**MYBPC3, myosin binding protein C, cardiac, Equus caballus [ENSECAP00000023065]**

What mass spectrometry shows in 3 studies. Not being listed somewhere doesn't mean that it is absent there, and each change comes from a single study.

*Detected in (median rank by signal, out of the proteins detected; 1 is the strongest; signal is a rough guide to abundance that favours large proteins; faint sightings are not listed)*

right ventricle [rank 1 of 4600 (1 study)]
left ventricle [rank 22 of 3600 (2 studies, 2 to 43)]
right atrium [rank 36 of 3900 (2 studies, 2 to 70)]
left atrium [rank 42 of 3100 (3 studies, 3 to 73)]